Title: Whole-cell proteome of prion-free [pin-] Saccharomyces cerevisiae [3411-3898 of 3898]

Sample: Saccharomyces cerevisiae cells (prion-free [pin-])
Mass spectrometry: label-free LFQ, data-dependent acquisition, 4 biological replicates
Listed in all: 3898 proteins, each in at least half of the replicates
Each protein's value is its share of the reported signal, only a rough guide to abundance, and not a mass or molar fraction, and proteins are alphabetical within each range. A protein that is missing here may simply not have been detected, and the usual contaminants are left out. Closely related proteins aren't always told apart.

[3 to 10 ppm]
Putative aryl-alcohol dehydrogenase AAD16 (AAD16); Assembly-complementing factor 4 (ACF4); ATPase expression protein 3 (AEP3); Altered inheritance of mitochondria protein 18, mitochondrial (AIM18); Altered inheritance of mitochondria protein 19, mitochondrial (AIM19); Adaptin medium chain homolog APM2 (APM2); AP-2 complex subunit sigma (APS2); Sterol O-acyltransferase 1 (ARE1); Inositol polyphosphate multikinase (ARG82); Arginyl-tRNA--protein transferase 1 (ATE1); Alcohol O-acetyltransferase 1 (ATF1); Serine/threonine-protein kinase ATG1 (ATG1).
Autophagy-related protein 11 (ATG11); Autophagy-related protein 2 (ATG2); Ubiquitin-like modifier-activating enzyme ATG7 (ATG7); Mitochondrial ATPase complex subunit ATP10 (ATP10); Protein KTI13 (ATS1); Vacuolar amino acid transporter 6 (AVT6); Serine/threonine-protein kinase BCK1/SLK1/SSP31 (BCK1); Protein BCK2 (BCK2); Bypass of stop codon protein 6 (BSC6); GPI inositol-deacylase (BST1); Pre-mRNA-splicing factor CWC26 (BUD13); Pre-mRNA-splicing factor BUD31 (BUD31).
Dolichyldiphosphatase (CAX4); Copper-transporting ATPase (CCC2); Geranylgeranyl transferase type-1 subunit beta (CDC43); Chitin biosynthesis protein CHS6 (CHS6); Calnexin homolog (CNE1); Chaotic nuclear migration protein 67 (CNM67); MIOREX complex component 2 (COQ11); Ubiquinone biosynthesis protein COQ4, mitochondrial (COQ4); Cytochrome c oxidase assembly protein COX14 (COX14); Protein CRT10 (CRT10); CDC5 pindle pole body anchor protein 1 (CSA1); Histone deacetylase complex subunit CTI6 (CTI6).
CTD kinase subunit beta (CTK2); Cold sensitive U2 snRNA suppressor 2 (CUS2); Pre-mRNA-splicing factor CWC24 (CWC24); F-box protein DAS1 (DAS1); DER1-like family member protein 1 (DFM1); Down-regulator of invasive growth 2 (DIG2); DASH complex subunit DUO1 (DUO1); Chromatin modification-related protein EAF6 (EAF6); Protein ECM3 (ECM3); Protein ECM9 (ECM9); Telomere length regulation protein ELG1 (ELG1); Sodium/potassium exporting P-type ATPase 1 (ENA1).
Late endosome and vacuole interface protein 11 (ENV11); N-glycosylation protein EOS1 (EOS1); Protein ESC2 (ESC2); Transcription factor-like protein EUC1 (EUC1); Protein FDO1 (FDO1); ATP synthase assembly factor FMC1, mitochondrial (FMC1); Ferric reductase transmembrane component 4 (FRE4); Ferric/cupric reductase transmembrane component 7 (FRE7); nitroreductase FRM2 (FRM2); Silencing boundary-establishment protein FUB1 (FUB1); Glycogen debranching enzyme (GDB1); Mitochondrial Rho GTPase 1 (GEM1).
Genetic interactor of prohibitins 3, mitochondrial (GEP3); GID complex subunit 7 (GID7); Glycerophosphocholine acyltransferase 1 (GPC1); Phosphatidylinositol N-acetylglucosaminyltransferase subunit GPI15 (GPI15); GTPase-activating protein GYP1 (GYP1); Protein GZF3 (GZF3); Transcriptional activator HAP2 (HAP2); HMG2-induced ER-remodeling protein 1 (HER1); Protein HIT1 (HIT1); Cytokinesis protein 2 (HOF1); Probable histone deacetylase HOS2 (HOS2); ERAD-associated E3 ubiquitin-protein ligase HRD1 (HRD1).
F-box protein HRT3 (HRT3); DASH complex subunit HSK3 (HSK3); Translation initiation factor IF-2, mitochondrial (IFM1); Protein ILM1 (ILM1); Inositol monophosphatase 2 (INM2); Phosphatidylinositol 4,5-bisphosphate 5-phosphatase INP51 (INP51); Uncharacterized ATP-dependent helicase IRC20 (IRC20); Increased recombination centers protein 6 (IRC6); Histone demethylase JHD2 (JHD2); Uncharacterized protein JIP4 (JIP4); Protein JLP2 (JLP2); Cell division control protein KAR1 (KAR1).
Proline-rich protein LAS17 (LAS17); Octanoyltransferase, mitochondrial (LIP2); NAD(P)H-dependent FMN reductase LOT6 (LOT6); Monopolin complex subunit LRS4 (LRS4); Protein LTO1 (LTO1); Mediator of RNA polymerase II transcription subunit 7 (MED7); MAP kinase kinase MKK1/SSP32 (MKK1); E3 SUMO-protein ligase MMS21 (MMS21); Protein MPE1 (MPE1); ATP-dependent DNA helicase MPH1 (MPH1); Mannose 6-phosphate receptor-like protein 1 (MRL1); Small ribosomal subunit protein uS14m (MRP2).
Large ribosomal subunit protein mL60 (MRPL31); Large ribosomal subunit protein mL53 (MRPL44); Signaling mucin MSB2 (MSB2); DNA mismatch repair protein MSH3 (MSH3); Protein MSN1 (MSN1); Zinc finger protein MSN4 (MSN4); Inner kinetochore subunit NKP1 (NKP1); Non-structural maintenance of chromosome element 3 (NSE3); Probable trehalase (NTH2); Protein NUD1 (NUD1); Kinetochore protein NUF2 (NUF2); Oxidant-induced cell-cycle arrest protein 5 (OCA5).
Mitochondrial 2-oxodicarboxylate carrier 1 (ODC1); Inner kinetochore subunit OKP1 (OKP1); Pleckstrin homology domain protein OPY1 (OPY1); Origin recognition complex subunit 2 (ORC2); Protease A inhibitor 3 (PAI3); 6-phosphofructo-2-kinase 1 (PFK26); Inorganic phosphate transporter PHO87 (PHO87); Pre-mRNA leakage protein 39 (PML39); Dolichyl-phosphate-mannose--protein mannosyltransferase 5 (PMT5); Ribonuclease P/MRP protein subunit POP5 (POP5); Leucine carboxyl methyltransferase 1 (PPM1); Pre-mRNA-splicing factor 18 (PRP18).
mRNA-binding protein PUF2 (PUF2); Protein PUN1 (PUN1); Paxillin-like protein 1 (PXL1); 2-hydroxyacyl-CoA lyase (PXP1); DNA repair and recombination protein RAD26 (RAD26); DNA repair protein RAD7 (RAD7); Regulator of V-ATPase in vacuolar membrane protein 2 (RAV2); RNA-binding suppressor of PAS kinase protein 1 (RBS1); RFX-like DNA-binding protein RFX1 (RFX1); Serine/threonine-protein kinase RIM15 (RIM15); pH-response regulator protein palA/RIM20 (RIM20); Large ribosomal subunit protein uL2m (RML2).
Serine/threonine-protein phosphatase 2A activator 2 (RRD2); Small ribosomal subunit protein bS18m (RSM18); Ribosome assembly protein RSM22, mitochondrial (RSM22); Retrograde regulation protein 1 (RTG1); Probable serine/threonine-protein kinase RTK1 (RTK1); RNA polymerase II assembly factor RTP1 (RTP1); Cullin-8 (RTT101); Pre-mRNA-splicing factor SAD1 (SAD1); SNF1-activating kinase 1 (SAK1); Something about silencing protein 5 (SAS5); Single-strand annealing weakened protein 1 (SAW1); Succinate dehydrogenase [ubiquinone] cytochrome b small subunit, mitochondrial (SDH4).
Protein SFK1 (SFK1); Cytochrome oxidase assembly protein SHY1 (SHY1); SNF1 protein kinase subunit beta-1 (SIP1); Serine/threonine-protein kinase SKS1 (SKS1); Phosphatidylinositol 4,5-bisphosphate-binding protein SLM2 (SLM2); Asparagine--tRNA ligase, mitochondrial (SLM5); Structural maintenance of chromosomes protein 6 (SMC6); Small nuclear ribonucleoprotein F (SMX3); 56 kDa U1 small nuclear ribonucleoprotein component (SNU56); Putative cyclin-dependent kinase inhibitor SPL2 (SPL2); Phospholipase D1 (SPO14); Pre-mRNA-splicing factor SPP381 (SPP381).
SAGA complex subunit SPT3 (SPT3); Mediator of RNA polymerase II transcription subunit 12 (SRB8); Protein SRL2 (SRL2); Probable secreted beta-glucosidase SUN4 (SUN4); SWR1-complex protein 7 (SWC7); Small ribosomal subunit protein uS13m (SWS2); tRNA-specific adenosine deaminase subunit TAD3 (TAD3); Transcription initiation factor TFIID subunit 13 (TAF13); Transcription initiation factor TFIID subunit 7 (TAF7); TRAPP-associated protein TCA17 (TCA17); Protein TEM1 (TEM1); Mitochondrial import inner membrane translocase subunit TIM12 (TIM12).
Mitochondrial import inner membrane translocase subunit TIM22 (TIM22); cAMP-dependent protein kinase type 1 (TPK1); cAMP-dependent protein kinase type 3 (TPK3); Polyamine transporter 2 (TPO2); Trafficking protein particle complex subunit 20 (TRS20); Trafficking protein particle complex III-specific subunit 85 (TRS85); Transposon Ty2-C Gag-Pol polyprotein (TY2B-C); ATP-dependent helicase ULS1 (ULS1); Vacuolar basic amino acid transporter 1 (VBA1); Protein VHS2 (VHS2); Vacuolar protein-sorting-associated protein 25 (VPS25); Vacuolar protein sorting-associated protein 30 (VPS30).
Vacuolar protein sorting-associated protein 51 (VPS51); Weak acid resistance protein 1 (WAR1); Protein AF-9 homolog (YAF9); Carnitine O-acetyltransferase YAT2 (YAT2); UPF0768 protein YBL029C-A (YBL029C-A); Uncharacterized protein YBR071W (YBR071W); Uncharacterized protein YBR197C (YBR197C); Lipid-anchored protein YDL012C (YDL012C); Glutaredoxin-like protein YDR286C (YDR286C); Uncharacterized protein YEL137C (YER137C); Frataxin homolog, mitochondrial (YFH1); Uncharacterized protein YGR122W (YGR122W).
Uncharacterized protein YJR011C (YJR011C); ATP-dependent DNA helicase II subunit 2 (YKU80); FAS1 domain-containing protein YLR001C (YLR001C); Uncharacterized protein YOR296W (YOR296W); Alkaline ceramidase YPC1 (YPC1); Uncharacterized protein YPL108W (YPL108W); Putative serine/threonine-protein kinase YPL150W (YPL150W); WD repeat-containing protein YPL247C (YPL247C); Vacuolar arginine/histidine antiporter YPQ2 (YPQ2); Protein ZDS1 (ZDS1); Protein ZDS2 (ZDS2).

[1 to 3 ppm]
Alcohol dehydrogenase 4 (ADH4); ATPase expression protein 2, mitochondrial (AEP2); ADP-ribosylation factor GTPase-activating protein effector protein 1 (AGE1); General amino acid permease AGP2 (AGP2); ADA histone acetyltransferase complex component 2 (AHC2); Putative COX1/OXI3 intron 1 protein (AI1); Putative lipoate-protein ligase A (AIM22); Altered inheritance rate of mitochondria protein 25 (AIM25); Probable palmitoyltransferase AKR2 (AKR2); Dol-P-Man:Man(5)GlcNAc(2)-PP-Dol alpha-1,3-mannosyltransferase (ALG3); UDP-N-acetylglucosamine--dolichyl-phosphate N-acetylglucosaminephosphotransferase (ALG7); Inactive alanine aminotransferase (ALT2).
Scramblase ANY1 (ANY1); Anaphase-promoting complex subunit 2 (APC2); Anaphase-promoting complex subunit 5 (APC5); Actin-regulating kinase 1 (ARK1); Siderophore iron transporter ARN1 (ARN1); Autophagy-related protein 17 (ATG17); Autophagy-related protein 34 (ATG34); Mitochondrial inner membrane protease ATP23 (ATP23); Metal homeostasis factor ATX2 (ATX2); Protein BCH2 (BCH2); Trafficking protein particle complex subunit BET5 (BET5); Indoleamine 2,3-dioxygenase (BNA2).
BNI1-related protein 1 (BNR1); Nucleus export protein BRL1 (BRL1); Pre-mRNA-splicing factor BRR1 (BRR1); Spindle assembly checkpoint protein BUB3 (BUB3); Protein CAF130 (CAF130); Assembly factor CBP4 (CBP4); Calcium-channel protein CCH1 (CCH1); Cell division control protein 13 (CDC13); Cell division control protein 15 (CDC15); Anaphase-promoting complex subunit CDC27 (CDC27); Cell division control protein 4 (CDC4); Chitin synthase export chaperone (CHS7).
Pre-mRNA-splicing factor CLF1 (CLF1); Protein COS9 (COS9); Cytochrome c oxidase subunit 5B, mitochondrial (COX5B); Peptidyl-prolyl cis-trans isomerase CPR4 (CPR4); Homeostatic regulator of DAG (CRM2); Mediator of RNA polymerase II transcription subunit 9 (CSE2); Cop9 signalosome complex subunit 12 (CSN12); Sporulation-specific chitinase 2 (CTS2); Pre-mRNA-splicing factor CWC21 (CWC21); DASH complex subunit DAD4 (DAD4); Serine--tRNA ligase, mitochondrial (DIA4); E3 ubiquitin-protein ligase DMA1 (DMA1).
Protein DML1 (DML1); DSC E3 ubiquitin ligase complex subunit 2 (DSC2); Kinetochore-associated protein DSN1 (DSN1); Sterol regulatory element-binding protein ECM22 (ECM22); Ergosteryl-beta-glucosidase (EGH1); Protein EGT2 (EGT2); Elongin-C (ELC1); EST/SMG-like protein 2 (ESL2); Protein FAF1 (FAF1); Cyclin-dependent kinase inhibitor FAR1 (FAR1); Factor arrest protein 10 (FAR10); Fluoride export protein 2 (FEX2/FEX1).
DNA replication fork-blocking protein FOB1 (FOB1); Ferric reductase transmembrane component 6 (FRE6); Zinc finger protein FZF1 (FZF1); Glycolytic genes transcriptional activator GCR1 (GCR1); Nitrogen regulatory protein GLN3 (GLN3); Guanine nucleotide-binding protein subunit beta 2 (GPB2); Heterotrimeric G protein gamma subunit GPG1 (GPG1); Polynucleotide 5'-hydroxyl-kinase GRC3 (GRC3); Glycogen [starch] synthase isoform 1 (GSY1); Protein HBT1 (HBT1); Acetyl-CoA carboxylase, mitochondrial (HFA1); Protein HIR1 (HIR1).
Helper of Tim protein 13 (HOT13); ATP-dependent helicase HRQ1 (HRQ1); NAD-dependent protein deacetylase HST1 (HST1); Probable serine/threonine-protein kinase IKS1 (IKS1); Sugar utilization regulatory protein IMP2 (IMP2'); Ingression protein 1 (INN1); Protein INO2 (INO2); Inositolphosphotransferase 1 (IPT1); Myo-inositol transporter 2 (ITR2); Intrastrand cross-link recognition protein (IXR1); ADIPOR-like receptor IZH2 (IZH2); Low affinity K(+) transporter 1 (KCH1).
K(+)/H(+) antiporter 1 (KHA1); Kinesin-like protein KIP2 (KIP2); Clathrin adapter accessory protein LAA2 (LAA2); Regulatory protein LEU3 (LEU3); Probable transporter MCH1 (MCH1); Probable transporter MCH4 (MCH4); Mitochondrial distribution and morphology protein 35 (MDM35); Serine/threonine-protein kinase MEC1 (MEC1); Ribosome-releasing factor 2, mitochondrial (MEF2); Transcriptional regulator MET31 (MET31); Mitochondrial F-box protein MFB1 (MFB1); Inner kinetochore subunit MHF1 (MHF1).
MEMO1 family protein MHO1 (MHO1); Probable lipase MIL1 (MIL1); MAP kinase kinase MKK2/SSP33 (MKK2); Mitochondrial MYO2 receptor-related protein 1 (MMR1); Vacuolar fusion protein MON1 (MON1); Double-strand break repair protein MRE11 (MRE11); Peptide chain release factor 1, mitochondrial (MRF1); Large ribosomal subunit protein uL16m (MRPL16); Small ribosomal subunit protein uS12m (MRPS12); Mitochondrial RNA-splicing protein MRS3 (MRS3); MIOREX complex component 1 (MRX1); Probable zinc transporter MSC2 (MSC2).
Phenylalanine--tRNA ligase, mitochondrial (MSF1); DNA mismatch repair protein MSH1, mitochondrial (MSH1); Arginine--tRNA ligase, mitochondrial (MSR1); Protein MSS18 (MSS18); Nuclear control of ATPase protein 2 (NCA2); Nucleolar protein 19 (NOP19); Kinetochore-associated protein NSL1 (NSL1); Endonuclease III homolog 1 (NTG1); Pre-mRNA-splicing factor NTR2 (NTR2); Nuclear rim protein 1 (NUR1); N-glycosylase/DNA lyase (OGG1); Origin recognition complex subunit 6 (ORC6).
Pyruvate decarboxylase isozyme 2 (PDC5); Protein PET117, mitochondrial (PET117); Putative mitochondrial carrier protein PET8 (PET8); Peroxisomal membrane protein PEX31 (PEX31); Palmitoyltransferase PFA3 (PFA3); Polyadenylation factor subunit 2 (PFS2); Non-selective voltage-gated ion channel 2 (POR2); Serine/threonine-protein phosphatase PP2A-like PPG1 (PPG1); Serine/threonine-protein phosphatase PPQ (PPQ1); Pre-mRNA-splicing factor PRP21 (PRP21); U4/U6 small nuclear ribonucleoprotein PRP3 (PRP3); Pre-mRNA-splicing factor PRP9 (PRP9).
RING finger protein PSH1 (PSH1); tRNA pseudouridine(27/28) synthase (PUS2); Transcription factor IIIA (PZF1); Quinidine resistance protein 3 (QDR3); DNA repair protein RAD16 (RAD16); DNA repair protein RAD9 (RAD9); RNA exonuclease 3 (REX3); 2,5-diamino-6-ribosylamino-4(3H)-pyrimidinone 5'-phosphate reductase (RIB7); DNA damage-responsive transcriptional repressor RPH1 (RPH1); Serine/threonine-protein phosphatase 2A activator 1 (RRD1); Restriction of telomere capping protein 4 (RTC4); Retrograde regulation protein 3 (RTG3).
RNA polymerase II subunit B1 CTD phosphatase RTR2 (RTR2); Histone acetyltransferase RTT109 (RTT109); Nuclear mRNA export protein SAC3 (SAC3); Protein SCD5 (SCD5); Protein SCO2, mitochondrial (SCO2); Vesicle-associated membrane protein-associated protein SCS22 (SCS22); Cell wall protein SED1 (SED1); tRNA-splicing endonuclease subunit SEN15 (SEN15); SAGA complex subunit SGF11 (SGF11); Beta-glucan synthesis-associated protein SKN1 (SKN1); Protein SLG1 (SLG1); Structural maintenance of chromosomes protein 5 (SMC5).
Manganese transporter SMF1 (SMF1); SRP-independent targeting protein 1 (SND1); Biogenesis of lysosome-related organelles complex 1 subunit SNN1 (SNN1); 66 kDa U4/U6.U5 small nuclear ribonucleoprotein component (SNU66); Mediator of RNA polymerase II transcription subunit 31 (SOH1); Protein SOV1, mitochondrial (SOV1); Gamma tubulin complex adapter SPC72 (SPC72); Pre-mRNA-splicing factor SPP382 (SPP382); Protein SPT10 (SPT10); SAGA complex subunit SPT20 (SPT20); Protein SRL3 (SRL3); Osmolarity two-component system protein SSK1 (SSK1).
MAP kinase kinase kinase SSK2 (SSK2); SPS-sensor serine protease component SSY5 (SSY5); Mannosyl phosphorylinositol ceramide synthase SUR1 (SUR1); SWR1-complex protein 3 (SWC3); SWR1-complex protein 5 (SWC5); Transcriptional protein SWT1 (SWT1); Arf guanine nucleotide exchange factor SYT1 (SYT1); SAGA complex/transcription factor TFIID complex subunit TAF10 (TAF10); Tryptophan permease (TAT2); Mitochondrial chaperone TCM62 (TCM62); Uncharacterized oxidoreductase TDA5 (TDA5); Peroxisomal acyl-coenzyme A thioester hydrolase 1 (TES1).
Transcription factor tau 60 kDa subunit (TFC8); Trimethylguanosine synthase (TGS1); Thiamine transporter THI72 (THI72/THI7); Nuclear mRNA export protein THP1 (THP1); Polyamine transporter 4 (TPO4); Upstream activation factor subunit UAF30 (UAF30); NEDD8-conjugating enzyme UBC12 (UBC12); Ubiquitin carboxyl-terminal hydrolase 5 (UBP5); Ubiquitin carboxyl-terminal hydrolase 7 (UBP7); Transcriptional regulatory protein UME6 (UME6); Proteasome maturation factor UMP1 (UMP1); Orotidine 5'-phosphate decarboxylase (URA3).
Vacuolar segregation protein 7 (VAC7); VPS4-associated protein 1 (VFA1); Phosphopantothenoylcysteine decarboxylase subunit VHS3 (VHS3); GID complex subunit 5 (VID28); Vacuolar protein sorting-associated protein 20 (VPS20); Phosphatidylinositol 3-kinase VPS34 (VPS34); Vacuolar protein sorting-associated protein 64 (VPS64); VPS10 homolog 2 (VTH2/VTH1); Putative mitochondrial carnitine O-acetyltransferase (YAT1); Major facilitator superfamily domain-containing protein YCR023C (YCR023C); Alkaline ceramidase YDC1 (YDC1); Uncharacterized protein YDL157C, mitochondrial (YDL157C).
Uncharacterized membrane protein YDL180W (YDL180W); F-box protein YDR131C (YDR131C); Guanine-nucleotide exchange factor YEL1 (YEL1); Uncharacterized mitochondrial carrier YFR045W (YFR045W); Uncharacterized protein YGR126W (YGR126W); Uncharacterized protein YGR237C (YGR237C); Uncharacterized protein YHR078W (YHR078W); Ankyrin repeat-containing protein YIL001W (YIL001W); Uncharacterized protein YIL055C (YIL055C); Chromatin modification-related protein YNG2 (YNG2); Uncharacterized transporter YNL095C (YNL095C); Uncharacterized globin-like protein YNL234W (YNL234W).
Phospholipid-transporting ATPase accessory subunit CRF1 (YNR048W); Uncharacterized vacuolar membrane protein YNR061C (YNR061C); Probable phospholipase YOR022C, mitochondrial (YOR022C); Uncharacterized protein YOR097C (YOR097C); Ubiquitin carboxyl-terminal hydrolase MIY1 (YPL191C); Uncharacterized protein YPL277C (YPL277C/YOR389W); Endosomal/vacuolar adapter protein YPT35 (YPT35); Zinc-regulated transporter 1 (ZRT1).

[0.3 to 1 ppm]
ATPase expression protein 1, mitochondrial (AEP1); Autophagy-related protein 23 (ATG23); Autophagy-related protein 3 (ATG3); Myb-like DNA-binding protein BAS1 (BAS1); Bromodomain-containing factor 2 (BDF2); Bax inhibitor 1 (BXI1); Pre-mRNA-processing factor 17 (CDC40); Cell division control protein 7 (CDC7); Inner kinetochore subunit CTF3 (CTF3); Pre-mRNA-splicing factor CWC25 (CWC25); Cytochrome c mitochondrial import factor CYC2 (CYC2); Degradation in the endoplasmic reticulum protein 1 (DER1); DNA replication ATP-dependent helicase/nuclease DNA2 (DNA2); RING finger protein ETP1 (ETP1); Genetic interactor of prohibitin 7, mitochondrial (GEP7).
GPI mannosyltransferase 3 (GPI10); G protein-coupled receptor GPR1 (GPR1); Homocysteine/cysteine synthase (HSU1); IME2-dependent-signaling protein (IDS2); Karyogamy protein KAR4 (KAR4); Serine/threonine-protein kinase KIN3 (KIN3); Protein-toxin resistance protein KTD1 (KTD1); Protein LDB17 (LDB17); Protein LUC7 (LUC7); ER degradation-enhancing alpha-mannosidase-like protein 1 (MNL1); Monopolar spindle protein 2 (MPS2); Large ribosomal subunit protein mL61 (MRP49); Large ribosomal subunit protein bL28m (MRPL24); Tyrosine-protein phosphatase MSG5 (MSG5); NuA3 HAT complex component NTO1 (NTO1).
WD repeat-containing protein PAC11 (PAC11); PHO85 cyclin-8 (PCL8); Phosphate permease PHO89 (PHO89); E3 ubiquitin-protein ligase PIB1 (PIB1); Zinc finger protein RME1 (RME1); Reduced meiotic recombination protein 1 (RMR1); Repressor ROX1 (ROX1); Mediator of RNA polymerase II transcription subunit 19 (ROX3); Serine/threonine-protein kinase HAL4/SAT4 (SAT4); Seipin (SEI1); Mitotic spindle-associated protein SHE1 (SHE1); Protein SPT2 (SPT2); Syntaxin-8 (SYN8); tRNA-specific adenosine deaminase 1 (TAD1); Polynucleotide 3'-phosphatase (TPP1).
Transcriptional activator protein UGA3 (UGA3); Transcription factor VHR2 (VHR2); Vacuolar protein sorting-associated protein 38 (VPS38); Vacuolar protein sorting-associated protein 8 (VPS8); Putative uncharacterized protein YDL057W (YDL057W); Large ribosomal subunit protein bL34m (YDR115W); Uncharacterized protein YER079W (YER079W); Uncharacterized protein YGR127W (YGR127W); Uncharacterized protein YKR078W (YKR078W); Obg-like ATPase homolog (YLF2); Uncharacterized transcriptional regulatory protein YLL054C (YLL054C); Uncharacterized deoxyribonuclease YMR262W (YMR262W); Uncharacterized protein YOR385W (YOR385W); Probable mannosyltransferase YUR1 (YUR1).

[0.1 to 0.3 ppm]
Defective in cullin neddylation protein 1 (DCN1); GID complex subunit 9 (FYV10).